**SLC5A1 Sodium/glucose cotransporter 1 in Homo sapiens**

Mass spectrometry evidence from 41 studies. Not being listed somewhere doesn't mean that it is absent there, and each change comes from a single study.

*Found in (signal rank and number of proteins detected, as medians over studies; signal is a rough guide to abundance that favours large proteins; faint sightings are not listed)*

- jejunal mucosa | no. 220 of 6400 (1 study)
- jejunal enterocytes | no. 280 of 6200 (1 study)
- intestine | no. 350 of 2200 (1 study)
- ileum | no. 500 of 3500 (1 study)
- duodenum | no. 320 of 1300 (2 studies, 210 to 430)
- intestinal organoid monolayers (Homo sapiens with microbial community) | no. 930 of 6300 (1 study)
- kidney cortex | no. 820 of 4600 (2 studies, 580 to 1000)
- ileal surface epithelium | no. 440 of 1100 (1 study)
- terminal ileum | no. 530 of 1500 (1 study)
- kidney tubulointerstitium | no. 1400 of 6800 (1 study)
- amniotic fluid | no. 770 of 1700 (2 studies, 460 to 1100)
- GP2d cells | no. 1900 of 6700 (1 study)
- kidney | no. 1900 of 5400 (2 studies, 1800 to 2000)
- sperm | no. 2100 of 5000 (1 study)
- NUGC-4 cells | no. 1600 of 2300 (1 study)
- skin organoid epidermis | no. 2700 of 7100 (1 study)
- organotypic epidermis | no. 2700 of 6700 (1 study)
- patient-derived tumoroids | no. 2800 of 6600 (1 study)
- skin | no. 2100 of 3400 (1 study)
- tear fluid | no. 2100 of 3200 (2 studies, 2000 to 2200)
- kidney tubules | no. 3000 of 5000 (1 study)
- liver metastasis | no. 3800 of 7000 (1 study)
- SW1463 cells | no. 4400 of 8600 (1 study)
- pancreas | no. 3900 of 6300 (2 studies, 3800 to 4000)
- MDA-MB-468 cells | no. 6100 of 11000 (1 study)
- MIA PaCa-2 cells | no. 5800 of 8600 (1 study)
- colorectal tumor | no. 6400 of 10000 (1 study)
- LS180 cells | no. 7400 of 11000 (1 study)

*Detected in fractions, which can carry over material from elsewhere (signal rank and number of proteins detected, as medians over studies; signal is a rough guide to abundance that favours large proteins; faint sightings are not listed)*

- amniotic fluid, extracellular vesicles | no. 270 of 3400 (3 studies, 58 to 290)
- urine, extracellular vesicles | no. 440 of 1700 (3 studies, 57 to 700)

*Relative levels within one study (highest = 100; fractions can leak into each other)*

- HCC70 cells 100, HCC1937 cells 37, HCC1187 cells 24, MCF7 cells 21, down to SK-BR-3 cells 11
- HCC1143 cells 100, SUM149PT cells 19, HCC38 cells 16, HCC1419 cells 12, down to T47D cells 8

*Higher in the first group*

- basal-out suspension culture vs Matrigel culture, both in differentiation medium for 6 days — human jejunal enteroids derived from adult stem cells — 110-fold (n=4)
- apical-out suspension culture vs Matrigel culture, both in differentiation medium for 6 days — human jejunal enteroids derived from adult stem cells — 330-fold (n=4)

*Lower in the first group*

- term vs second trimester gestation — extracellular vesicles isolated from human amniotic fluid — 6.7-fold (n=6)
- alpha variant SARS-CoV-2 (7 days) vs not infected — human Calu-3 lung adenocarcinoma cells — 1.4-fold (n=3)
- hepatocellular carcinoma vs intrahepatic cholangiocarcinoma on normal liver — fresh-frozen tumour tissue from patients with liver or bile duct cancers — 5.2-fold (n=6)
- large cell carcinoma vs adenocarcinoma — early-stage non-small cell lung cancer tumours — 1.8-fold (n=22)